== PFP-ALPHA2, Pyrophosphate--fructose 6-phosphate 1-phosphotransferase subunit alpha 2, Arabidopsis thaliana ==

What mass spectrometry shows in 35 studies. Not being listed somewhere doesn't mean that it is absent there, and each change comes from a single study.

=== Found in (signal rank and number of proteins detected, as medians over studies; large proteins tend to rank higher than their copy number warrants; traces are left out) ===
  cell suspension culture — #310 of 4800 (1 study)
  embryo — #220 of 1900 (1 study)
  cultured cells — #400 of 3100 (2 studies, 170 to 630)
  mature pollen — #560 of 3700 (1 study)
  root — #1200 of 6600 (5 studies, 460 to 1300)
  shoot — #1800 of 6000 (3 studies, 1600 to 2700)
  seedling — #1700 of 4900 (12 studies, middle half 1500 to 2500)
  rosette — #1900 of 4600 (2 studies)
  leaf — #1600 of 3200 (3 studies, 720 to 1600)
  whole plant — #2000 of 4800 (4 studies, 700 to 4200)
  seedling (Arabidopsis thaliana with Actinacidiphila cocklensis) — #1600 of 2400 (1 study)
  leaf epidermis — #2200 of 3700 (1 study)
  leaf epidermis (Arabidopsis thaliana with Fusarium graminearum) — #2300 of 3600 (1 study)
  seed — #5000 of 7800 (1 study)

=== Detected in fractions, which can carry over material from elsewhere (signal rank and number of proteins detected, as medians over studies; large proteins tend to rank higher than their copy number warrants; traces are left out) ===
  cell suspension culture, soluble fraction — #320 of 6000 (1 study)
  hypocotyl, cytosol — #590 of 2900 (1 study)
  seed, polysomes — #1500 of 6400 (1 study)
  seed, monosomes — #1700 of 6300 (1 study)

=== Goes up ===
  YFP-AFP2 overexpression vs Col-0 wild type [dry seeds of Arabidopsis thaliana]: 9.2-fold (n=3)
  YFP-AFP2 overexpression vs dwa1 dwa2 double mutant, both in dwa1 dwa2 background [dry seeds of Arabidopsis thaliana]: 7.8-fold (n=3)
  96 h white light vs 0 h (etiolated) [whole seedlings of Arabidopsis thaliana Col-0 grown 3 days in the dark]: 1.8-fold (n=3)
  nitrogen starvation vs control with nitrogen [Arabidopsis thaliana Col-0 plants]: 1.6-fold (n=4)
  nitrogen starvation vs control with nitrogen, in atg5 knockout [Arabidopsis thaliana plants]: 1.5-fold (n=4)
  nitrogen starvation vs control with nitrogen, in atg7 knockout [Arabidopsis thaliana plants]: 1.5-fold (n=4)

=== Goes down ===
  imbibed (48 h) vs after-ripened seeds, monosomal fraction [seeds of Arabidopsis thaliana accession Cvi-0]: 2.1-fold (n=3)